**Voltage-dependent anion-selective channel protein 3 (I79_010092) in Cricetulus griseus**

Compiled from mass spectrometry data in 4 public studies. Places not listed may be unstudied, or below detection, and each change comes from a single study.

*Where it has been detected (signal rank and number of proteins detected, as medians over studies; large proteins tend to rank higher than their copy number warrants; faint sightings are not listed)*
* CHO-K1GS cells	no. 650 of 4700 (1 study)
* CHO-K1 cells	no. 1400 of 4400 (3 studies, 920 to 1700)

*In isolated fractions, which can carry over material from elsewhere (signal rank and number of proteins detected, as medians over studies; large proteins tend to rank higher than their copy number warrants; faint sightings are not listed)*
* CHO cells, subcellular fractions pooled	no. 980 of 4600 (1 study)